OPG056 (Protein OPG056), Vaccinia virus [O57178]

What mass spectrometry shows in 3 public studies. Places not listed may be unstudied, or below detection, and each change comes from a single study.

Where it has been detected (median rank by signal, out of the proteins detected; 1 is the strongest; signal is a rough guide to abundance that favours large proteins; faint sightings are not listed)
THP-1 macrophages (Homo sapiens with Vaccinia virus): no. 920 of 7200 (1 study)
HFFF-TERT fibroblasts (Homo sapiens with Vaccinia virus): no. 1600 of 6500 (2 studies, 960 to 2300)

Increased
human HFFF-TERT fibroblasts | vaccinia virus 4 h vs 18 h mock | 5.3x (n=3)
human HFFF-TERT fibroblasts | vaccinia virus 6 h vs 18 h mock | 8.7x (n=3)
human HFFF-TERT fibroblasts | vaccinia virus 8 h vs 18 h mock | 9x (n=3)
human HFFF-TERT fibroblasts | vaccinia virus 12 h vs 18 h mock | 8.9x (n=3); this study has 4 more such comparisons
human HFFF-TERT telomerase-immortalised foreskin fibroblasts | MVA infection (2 h) vs mock-infected | 4.9x (n=2)
human HFFF-TERT telomerase-immortalised foreskin fibroblasts | MVA infection (4 h) vs mock-infected | 7.1x (n=2)
human HFFF-TERT telomerase-immortalised foreskin fibroblasts | MVA infection (8 h) vs mock-infected | 8.2x (n=2)
human HFFF-TERT telomerase-immortalised foreskin fibroblasts | MVA infection (12 h) vs mock-infected | 8x (n=2); this study has 2 more such comparisons
human PANC-1 pancreatic carcinoma cells | vvDD-IL15 vaccinia virus infection vs mock | 5.7x (n=4)
human PANC-1 pancreatic carcinoma cells | vvDD-IL2 vaccinia virus infection vs mock | 4.9x (n=4)
PMA-differentiated human THP-1 macrophages | MVA infection (4 h) vs mock-infected (4 h) | 140x (n=2)
PMA-differentiated human THP-1 macrophages | MVA infection (12 h) vs mock-infected (12 h) | 360x (n=2)
PMA-differentiated human THP-1 macrophages | MVA infection with cytosine arabinoside (12 h) vs mock-infected (12 h) | 290x (n=2)